Trypanosoma cruzi TCDM_07757 (U4/U6 small nuclear ribonuclear protein)

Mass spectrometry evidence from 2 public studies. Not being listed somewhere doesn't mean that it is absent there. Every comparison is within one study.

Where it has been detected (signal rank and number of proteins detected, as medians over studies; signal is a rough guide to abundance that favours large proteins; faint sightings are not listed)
- cultured cells	no. 2000 of 3400 (2 studies, 1900 to 2100)
- cultured cells (Trypanosoma cruzi with Rattus norvegicus)	no. 1900 of 3100 (1 study)

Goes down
- cell-derived trypomastigotes vs epimastigotes — Trypanosoma cruzi Sylvio X10 cell culture-derived trypomastigotes from infected H9-C2 cardiomyocyte cultures vs Trypanosoma cruzi Sylvio X10 epimastigotes from axenic culture — 1.5× (n=4)